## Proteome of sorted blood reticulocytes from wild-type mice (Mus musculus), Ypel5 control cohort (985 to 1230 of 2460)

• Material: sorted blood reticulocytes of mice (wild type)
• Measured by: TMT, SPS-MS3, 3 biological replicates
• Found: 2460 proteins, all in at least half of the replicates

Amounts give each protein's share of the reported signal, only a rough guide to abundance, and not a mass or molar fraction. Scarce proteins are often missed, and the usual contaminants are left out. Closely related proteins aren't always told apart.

Apoptosis-associated speck-like protein containing a CARD (Pycard) [Q9EPB4]: 0.032%; Stromal membrane-associated protein 2 (Smap2) [Q7TN29]: 0.032%; Phosphopentomutase (Pgm2) [Q7TSV4]: 0.032%; Methionine adenosyltransferase 2 subunit beta (Mat2b) [Q99LB6]: 0.032%; Cyclin-dependent kinase 1 (Cdk1) [P11440]: 0.032%; NEDD8-activating enzyme E1 catalytic subunit (Uba3) [Q8C878]: 0.032%; Large ribosomal subunit protein eL30 (Rpl30) [P62889]: 0.032%; Cytochrome b-c1 complex subunit 7 (Uqcrb) [Q9D855]: 0.032%; Interferon-induced, double-stranded RNA-activated protein kinase (Eif2ak2) [Q03963]: 0.032%; Large ribosomal subunit protein eL27 (Rpl27) [P61358]: 0.031%; Phosphatidylinositol 5-phosphate 4-kinase type-2 beta (Pip4k2b) [Q80XI4]: 0.031%; AN1-type zinc finger protein 2B (Zfand2b) [Q91X58]: 0.031%; RNA helicase (Ddx17) [Q3U741]: 0.031%; LanC-like protein 2 (Lancl2) [Q9JJK2]: 0.031%; Zinc finger CCCH domain-containing protein 15 (Zc3h15) [Q3TIV5]: 0.031%; Nucleoporin 205 (Nup205) [A0A0J9YUD5]: 0.031%; Plasminogen (Plg) [P20918]: 0.031%; Histone H2B (H2bc24) [Q8CBB6]: 0.031%; Deubiquitinating enzyme A (Otud5) [A2AES4]: 0.031%; Exocyst complex component 1 (Exoc1) [Q6P1Y9]: 0.031%; Inactive phospholipase C-like protein 2 (Plcl2) [Q8K394]: 0.031%; Phosphate carrier protein, mitochondrial (Slc25a3) [G5E902]: 0.031%; Programmed cell death protein 5 (Pdcd5) [P56812]: 0.031%; Prefoldin subunit 6 (Pfdn6) [Q03958]: 0.031%; Nucleoside diphosphate kinase A (Nme1) [P15532]: 0.031%; Deubiquitinating protein VCPIP1 (Vcpip1) [Q8CDG3]: 0.031%.
Aspartate aminotransferase, cytoplasmic (Got1) [P05201]: 0.031%; CCR4-NOT transcription complex subunit 9 (Cnot9) [Q9JKY0]: 0.031%; Tubulin-folding cofactor B (Tbcb) [Q9D1E6]: 0.031%; Signal recognition particle 19 kDa protein (Srp19) [Q9D104]: 0.031%; Small ribosomal subunit protein eS7 (Rps7) [P62082]: 0.031%; Charged multivesicular body protein 4b (Chmp4b) [Q9D8B3]: 0.031%; Echinoderm microtubule-associated protein-like 2 (Eml2) [Q7TNG5]: 0.031%; Eukaryotic translation initiation factor 4 gamma 3 (Eif4g3) [A0A0N4SVL0]: 0.031%; Serine (or cysteine) peptidase inhibitor, clade B, member 6a (Serpinb6a) [F8WIV2]: 0.031%; Heterogeneous nuclear ribonucleoprotein L (Hnrnpl) [G5E924]: 0.031%; Protein MEMO1 (Memo1) [Q91VH6]: 0.031%; Vacuolar protein-sorting-associated protein 36 (Vps36) [Q91XD6]: 0.03%; Glutathione S-transferase LANCL1 (Lancl1) [O89112]: 0.03%; Deoxyribonuclease TATDN1 (Tatdn1) [Q6P8M1]: 0.03%; Protein mono-ADP-ribosyltransferase PARP14 (Parp14) [Q2EMV9]: 0.03%; Vacuolar protein sorting-associated protein 26B (Vps26b) [Q8C0E2]: 0.03%; Long-chain-fatty-acid--CoA ligase 4 (Acsl4) [Q9QUJ7]: 0.03%; Ubiquitin carboxyl-terminal hydrolase 10 (Usp10) [P52479]: 0.03%; Mesencephalic astrocyte-derived neurotrophic factor (Manf) [Q9CXI5]: 0.03%; Exocyst complex component 8 (Exoc8) [Q6PGF7]: 0.03%; Cytoplasmic FMR1-interacting protein 1 (Cyfip1) [Q7TMB8]: 0.03%; c-Myc-binding protein (Mycbp) [A2A7K5]: 0.03%; NADH dehydrogenase [ubiquinone] 1 alpha subcomplex subunit 9, mitochondrial (Ndufa9) [Q9DC69]: 0.03%; Dynamin-1-like protein (Dnm1l) [Q8K1M6]: 0.03%; Hamartin (Tsc1) [Q9EP53]: 0.03%; LIM and SH3 domain protein 1 (Lasp1) [Q61792]: 0.03%.
Citron Rho-interacting kinase (Cit) [D3YU89]: 0.03%; NADH dehydrogenase [ubiquinone] 1 alpha subcomplex subunit 10, mitochondrial (Ndufa10) [Q99LC3]: 0.03%; Helix-destabilizing protein (Hnrnpa1) [Q5EBP8]: 0.03%; Endoribonuclease LACTB2 (Lactb2) [Q99KR3]: 0.03%; Proteasome subunit beta type-7 (Psmb7) [P70195]: 0.029%; Heterogeneous nuclear ribonucleoproteins A2/B1 (Hnrnpa2b1) [O88569]: 0.029%; Adenine phosphoribosyltransferase (Aprt) [P08030]: 0.029%; Electrogenic aspartate/glutamate antiporter SLC25A12, mitochondrial (Slc25a12) [Q8BH59]: 0.029%; SUMO-conjugating enzyme UBC9 (Ube2i) [P63280]: 0.029%; Ceruloplasmin (Cp) [E9PZD8]: 0.029%; DIS3-like exonuclease 2 (Dis3l2) [Q8CI75]: 0.029%; Histone H3.2 (H3c14) [A0A1W2P768]: 0.029%; UBX domain-containing protein 1 (Ubxn1) [Q922Y1]: 0.029%; Calcium-binding and coiled-coil domain-containing protein 1 (Calcoco1) [Q8CGU1]: 0.029%; Ran-binding protein 10 (Ranbp10) [A0A0R4J0G4]: 0.029%; Dynactin subunit 4 (Dctn4) [Q8CBY8]: 0.029%; Zinc finger protein 354A (Zfp354a) [B1ATG3]: 0.029%; Gamma-aminobutyric acid receptor-associated protein-like 1 (Gabarapl1) [Q8R3R8]: 0.029%; Trinucleotide repeat-containing gene 6B protein (Tnrc6b) [Q8BKI2]: 0.029%; Ubiquitinyl hydrolase 1 (Usp24) [E9PV45]: 0.029%; Serrate RNA effector molecule homolog (Srrt) [Q99MR6]: 0.029%; Protein NDRG3 (Ndrg3) [Q9QYF9]: 0.029%; SH3 domain-containing kinase-binding protein 1 (Sh3kbp1) [Q8R550]: 0.029%; FERM domain-containing protein 4A (Frmd4a) [H3BIZ7]: 0.029%; Alpha-1-antitrypsin 1-1 (Serpina1a) [A0A0A0MQA3]: 0.029%; Programmed cell death protein 6 (Pdcd6) [P12815]: 0.029%.
Glutaredoxin-related protein 5, mitochondrial (Glrx5) [Q80Y14]: 0.029%; Oligoribonuclease, mitochondrial (Rexo2) [Q9D8S4]: 0.028%; Glycylpeptide N-tetradecanoyltransferase 2 (Nmt2) [O70311]: 0.028%; Synaptosomal-associated protein (Snap23) [Q9D3L3]: 0.028%; UPF0235 protein C15orf40 homolog (Q9CRC3): 0.028%; Ankyrin-2 (Ank2) [S4R2F3]: 0.028%; Superoxide dismutase [Cu-Zn] (Sod1) [P08228]: 0.028%; Dual specificity mitogen-activated protein kinase kinase 2 (Map2k2) [Q63932]: 0.028%; Ragulator complex protein LAMTOR3 (Lamtor3) [O88653]: 0.028%; Brefeldin A-inhibited guanine nucleotide-exchange protein 2 (Arfgef2) [A2A5R2]: 0.028%; Glycogen synthase kinase-3 alpha (Gsk3a) [Q2NL51]: 0.028%; Importin subunit alpha-5 (Kpna1) [Q60960]: 0.028%; Calmodulin-regulated spectrin-associated protein 2 (Camsap2) [H7BX08]: 0.028%; CCA tRNA nucleotidyltransferase 1, mitochondrial (Trnt1) [Q8K1J6]: 0.028%; Large ribosomal subunit protein eL22 (Rpl22) [P67984]: 0.028%; Annexin A6 (Anxa6) [P14824]: 0.028%; Eukaryotic translation initiation factor 2B, subunit 3 (Eif2b3) [B1AUN2]: 0.028%; Triokinase/FMN cyclase (Tkfc) [Q8VC30]: 0.028%; Calmodulin-3 (Calm3) [P0DP28]: 0.028%; Pyrroline-5-carboxylate reductase 2 (Pycr2) [Q922Q4]: 0.028%; Phosphatidylinositol 4-kinase alpha (Pi4ka) [E9Q3L2]: 0.028%; Sorting nexin-6 (Snx6) [Q6P8X1]: 0.028%; IQ motif and SEC7 domain-containing protein 1 (Iqsec1) [E9PUA3]: 0.028%; RAC-beta serine/threonine-protein kinase (Akt2) [Q60823]: 0.028%; Eukaryotic translation initiation factor 2 subunit 3, X-linked (Eif2s3x) [Q9Z0N1]: 0.028%; N-acyl-L-amino-acid amidohydrolase (Acy1) [A0A0R4J050]: 0.028%.
Sorting nexin-3 (Snx3) [Q78ZM0]: 0.028%; Regulator of G-protein signaling 10 (Rgs10) [Q9CQE5]: 0.028%; Phosducin-like protein 3 (Pdcl3) [Q8BVF2]: 0.028%; U1 small nuclear ribonucleoprotein 70 kDa (Snrnp70) [Q62376]: 0.027%; Leucine zipper transcription factor-like protein 1 (Lztfl1) [Q9JHQ5]: 0.027%; Large ribosomal subunit protein eL34 (Rpl34) [Q9D1R9]: 0.027%; Syntaxin-binding protein 3 (Stxbp3) [Q60770]: 0.027%; Density-regulated protein (Denr) [Q9CQJ6]: 0.027%; Galactokinase (Galk1) [Q9R0N0]: 0.027%; Lon protease homolog, mitochondrial (Lonp1) [Q8CGK3]: 0.027%; N-alpha-acetyltransferase 38, NatC auxiliary subunit (Naa38) [Q9D2U5]: 0.027%; Nuclear transport factor 2 (Nutf2) [P61971]: 0.027%; Proteasome subunit alpha type-5 (Psma5) [Q9Z2U1]: 0.027%; Coiled-coil and C2 domain-containing protein 1B (Cc2d1b) [Q8BRN9]: 0.027%; Glutathione peroxidase 1 (Gpx1) [P11352]: 0.027%; Synergin gamma (Synrg) [V9GX40]: 0.027%; BMP-2-inducible protein kinase (Bmp2k) [Q91Z96]: 0.027%; E3 ubiquitin-protein ligase BRE1A (Rnf20) [Q5DTM8]: 0.027%; 3'(2'),5'-bisphosphate nucleotidase 1 (Bpnt1) [A0A1B0GRV0]: 0.027%; Pyridoxal phosphate homeostasis protein (Plpbp) [A0A1B0GRP7]: 0.027%; Muscleblind-like protein 1 (Mbnl1) [G3X9Q0]: 0.027%; Centromere/kinetochore protein zw10 homolog (Zw10) [O54692]: 0.027%; Cytoplasmic FMR1-interacting protein 2 (Cyfip2) [Q5SQX6]: 0.027%; Lysosomal Pro-X carboxypeptidase (Prcp) [Q7TMR0]: 0.027%; F-actin-capping protein subunit beta (Capzb) [A2AMW0]: 0.027%; Jupiter microtubule associated homolog 1 (Jpt1) [P97825]: 0.027%.
Vesicle-associated membrane protein-associated protein A (Vapa) [Q9WV55]: 0.027%; UV excision repair protein RAD23 homolog B (Rad23b) [P54728]: 0.027%; Pyrroline-5-carboxylate reductase 3 (Pycr3) [Q9DCC4]: 0.026%; Protein arginine N-methyltransferase 7 (Prmt7) [Q922X9]: 0.026%; Molybdopterin molybdenumtransferase (Gphn) [A0JNY3]: 0.026%; 4'-phosphopantetheine phosphatase (Pank4) [Q80YV4]: 0.026%; NADH dehydrogenase [ubiquinone] 1 alpha subcomplex subunit 2 (Ndufa2) [Q9CQ75]: 0.026%; Probable ATP-dependent RNA helicase DDX6 (Ddx6) [P54823]: 0.026%; Translin-associated protein X (Tsnax) [Q9QZE7]: 0.026%; Eukaryotic translation initiation factor 6 (Eif6) [O55135]: 0.026%; E3 ubiquitin-protein ligase HERC2 (Herc2) [Q4U2R1]: 0.026%; Nuclear autoantigen Sp-100 (Sp100) [Q8C405]: 0.026%; Ankyrin repeat and SOCS box protein 1 (Asb1) [Q9WV74]: 0.026%; Apoptosis-inducing factor 1, mitochondrial (Aifm1) [Q9Z0X1]: 0.026%; Mitotic spindle assembly checkpoint protein MAD2A (Mad2l1) [Q9Z1B5]: 0.026%; ADP-ribosylation factor 5 (Arf5) [P84084]: 0.026%; Protein canopy homolog 4 (Cnpy4) [Q8BQ47]: 0.026%; Calcium-regulated heat stable protein 1 (Carhsp1) [Q9CR86]: 0.026%; Tubulin-folding cofactor C (Tbcc) [A0A0R4J0M1]: 0.026%; Leucine-rich repeat-containing protein 40 (Lrrc40) [A0A0R4J0W6]: 0.026%; Proteasome subunit beta type-3 (Psmb3) [Q9R1P1]: 0.026%; E3 ubiquitin-protein ligase HECTD3 (Hectd3) [Q3U487]: 0.026%; Caspase-8 (Casp8) [A0A087WQT6]: 0.026%; Vacuolar protein sorting-associated protein VTA1 homolog (Vta1) [Q9CR26]: 0.026%; Jupiter microtubule associated homolog 2 (Jpt2) [Q6PGH2]: 0.026%; EARP and GARP complex-interacting protein 1 (Eipr1) [Q8K0G5]: 0.026%.
Ubiquitin-conjugating enzyme E2 G1 (Ube2g1) [P62254]: 0.026%; Geranylgeranyl transferase type-2 subunit beta (Rabggtb) [P53612]: 0.026%; Trafficking protein particle complex subunit 4 (Trappc4) [Q9ES56]: 0.026%; Endophilin-B2 (Sh3glb2) [Q8R3V5]: 0.025%; Propionate--CoA ligase (Acss2) [A2AQN4]: 0.025%; Globin d1 (Hbq1b) [Q3U0A6]: 0.025%; Tripartite motif-containing protein 10 (Trim10) [Q9WUH5]: 0.025%; Centrosomal protein of 76 kDa (Cep76) [Q0VEJ0]: 0.025%; RanBP-type and C3HC4-type zinc finger-containing protein 1 (Rbck1) [Q9WUB0]: 0.025%; NADH dehydrogenase [ubiquinone] iron-sulfur protein 2, mitochondrial (Ndufs2) [Q91WD5]: 0.025%; Translation initiation factor eIF2B subunit epsilon (Eif2b5) [Q8CHW4]: 0.025%; HEAT repeat-containing protein 3 (Heatr3) [Q8BQM4]: 0.025%; Phosphatidylinositol 3-kinase regulatory subunit alpha (Pik3r1) [P26450]: 0.025%; Peptidyl-prolyl cis-trans isomerase FKBP3 (Fkbp3) [Q62446]: 0.025%; Proteasome subunit beta type-8 (Psmb8) [P28063]: 0.025%; Phosphatidylinositol transfer protein beta isoform (Pitpnb) [Q8JZZ5]: 0.025%; Clathrin light chain B (Cltb) [Q6IRU5]: 0.025%; Elongator complex protein 1 (Elp1) [Q7TT37]: 0.025%; Acetyl-CoA acetyltransferase, mitochondrial (Acat1) [Q8QZT1]: 0.025%; Centrosome-associated protein CEP250 (Cep250) [A3KGJ7]: 0.025%; Serine/threonine-protein kinase PAK 3 (Pak3) [Q61036]: 0.025%; Sepiapterin reductase (Spr) [Q91XH5]: 0.025%; Transcription intermediary factor 1-beta (Trim28) [Q62318]: 0.025%; Glutamate dehydrogenase 1, mitochondrial (Glud1) [P26443]: 0.025%; ADP-ribosylation factor-binding protein GGA1 (Gga1) [Q8R0H9]: 0.025%; Heat shock protein 75 kDa, mitochondrial (Trap1) [Q9CQN1]: 0.025%.
Ras-related protein Rab-5C (Rab5c) [P35278]: 0.025%; Ubiquitin domain-containing protein UBFD1 (Ubfd1) [Q78JW9]: 0.025%; Peptidyl-prolyl cis-trans isomerase (Ppih) [A2BGI8]: 0.025%; Transcription termination factor 2 (Ttf2) [Q5NC05]: 0.025%; Ubiquitin thioesterase otulin (Otulin) [Q3UCV8]: 0.025%; Beta-arrestin-1 (Arrb1) [J3QNU6]: 0.025%; Septin-1 (Septin1) [P42209]: 0.025%; DNA helicase B (Helb) [Q6NVF4]: 0.025%; HAUS augmin-like complex subunit 1 (Haus1) [A0A494BB26]: 0.025%; Transmembrane emp24 domain-containing protein 2 (Tmed2) [Q9R0Q3]: 0.024%; Fragile X mental retardation syndrome-related protein 2 (Fxr2) [Q6P5B5]: 0.024%; Crmp1 protein (Crmp1) [Q6P1J1]: 0.024%; Cysteine and histidine-rich domain-containing protein 1 (Chordc1) [Q9D1P4]: 0.024%; Kinesin light chain (Klc1) [A0A5F8MPZ2]: 0.024%; Secernin-2 (Scrn2) [Q8VCA8]: 0.024%; Clathrin light chain (Clta) [Q6PFA2]: 0.024%; AP-1 complex subunit gamma-1 (Ap1g1) [P22892]: 0.024%; Sorting nexin-12 (Snx12) [Q3V2H3]: 0.024%; E3 ubiquitin-protein ligase ZNF598 (Znf598) [Q80YR4]: 0.024%; Ubiquitin-ribosomal protein eS31 fusion protein (Rps27a) [P62983]: 0.024%; Far upstream element-binding protein 2 (Khsrp) [Q3U0V1]: 0.024%; Probable RNA-binding protein EIF1AD (Eif1ad) [Q3THJ3]: 0.024%; NADH dehydrogenase [ubiquinone] flavoprotein 2, mitochondrial (Ndufv2) [Q9D6J6]: 0.024%; ATP synthase peripheral stalk subunit d, mitochondrial (Atp5pd) [Q9DCX2]: 0.024%; Ral GTPase-activating protein subunit beta (Ralgapb) [E9Q0J2]: 0.024%; Serine/threonine-protein phosphatase 2A 56 kDa regulatory subunit alpha isoform (Ppp2r5a) [Q6PD03]: 0.024%.
Protein phosphatase 1 regulatory subunit 21 (Ppp1r21) [Q3TDD9]: 0.024%; Cullin-2 (Cul2) [Q9D4H8]: 0.024%; WASH complex subunit 5 (Washc5) [Q8C2E7]: 0.024%; Protein transport protein Sec23A (Sec23a) [Q01405]: 0.024%; Coiled-coil domain-containing protein 93 (Ccdc93) [Q7TQK5]: 0.024%; Neurolysin, mitochondrial (Nln) [Q91YP2]: 0.024%; Gamma-tubulin complex component 3 (Tubgcp3) [P58854]: 0.024%; Metallothionein-2 (Mt2) [P02798]: 0.024%; eIF5-mimic protein 1 (Bzw2) [Q91VK1]: 0.024%; 14 kDa phosphohistidine phosphatase (Phpt1) [Q9DAK9]: 0.024%; Histone H4 (H4c1) [P62806]: 0.024%; Exportin-4 (Xpo4) [A0A0R4J254]: 0.024%; GrpE protein homolog 1, mitochondrial (Grpel1) [Q99LP6]: 0.023%; Apolipoprotein M (Apom) [Q9Z1R3]: 0.023%; PAN2-PAN3 deadenylation complex catalytic subunit Pan2 (Pan2) [Q8BGF7]: 0.023%; Bridging integrator 2 (Bin2) [A0A5F8MQ05]: 0.023%; Mitochondrial fission 1 protein (Fis1) [Q9CQ92]: 0.023%; Actin, cytoplasmic 1 (Actb) [P60710]: 0.023%; Beta-adrenergic receptor kinase 1 (Grk2) [Q99MK8]: 0.023%; Non-selective voltage-gated ion channel VDAC1 (Vdac1) [Q60932]: 0.023%; Glucosidase 2 subunit beta (Prkcsh) [O08795]: 0.023%; Prelamin-A/C (Lmna) [P48678]: 0.023%; Structural maintenance of chromosomes protein 1A (Smc1a) [Q9CU62]: 0.023%; NFATC2-interacting protein (Nfatc2ip) [O09130]: 0.023%; Ras-related protein Rab-5A (Rab5a) [Q9CQD1]: 0.023%; Phosphoribosyl pyrophosphate synthase-associated protein 1 (Prpsap1) [B1AT82]: 0.023%.
Peptidyl-prolyl cis-trans isomerase-like 4 (Ppil4) [Q9CXG3]: 0.023%; Vigilin (Hdlbp) [Q8VDJ3]: 0.023%; Toll-interacting protein (Tollip) [Q9QZ06]: 0.023%; Frataxin, mitochondrial (Fxn) [O35943]: 0.023%; Disks large-associated protein 5 (Dlgap5) [A0A0R4J0G7]: 0.023%; Elongator complex protein 3 (Elp3) [Q9CZX0]: 0.023%; Protein mono-ADP-ribosyltransferase PARP10 (Parp10) [Q8CIE4]: 0.023%; Enoyl-CoA delta isomerase 2 (Eci2) [Q9WUR2]: 0.023%; Myosin regulatory light polypeptide 9 (Myl9) [Q9CQ19]: 0.023%; HAUS augmin-like complex, subunit 6 (Haus6) [Q6NV99]: 0.023%; E3 ubiquitin-protein ligase MYCBP2 (Mycbp2) [Q7TPH6]: 0.023%; Arylamine N-acetyltransferase 2 (Nat2) [P50295]: 0.023%.